# Bos taurus PSMG3 (Proteasome assembly chaperone 3)

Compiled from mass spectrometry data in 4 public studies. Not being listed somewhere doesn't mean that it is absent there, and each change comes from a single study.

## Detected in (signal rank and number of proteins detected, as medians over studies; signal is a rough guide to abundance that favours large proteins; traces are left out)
MDBK cells  no. 1600 of 3100 (1 study)
MDBK cells (Bos taurus with Caprine alphaherpesvirus 1)  no. 1600 of 3100 (1 study)
rumen epithelium  no. 1800 of 3000 (1 study)
kidney  no. 2900 of 5200 (1 study)

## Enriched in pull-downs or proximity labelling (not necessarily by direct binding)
MCP21 (anti-alpha2) pull-down vs OX8 control antibody pull-down — immunoprecipitates from bovine testis — 150x (n=4)
anti-alpha4s pull-down vs OX8 control antibody pull-down — immunoprecipitates from bovine testis — 69x (n=4)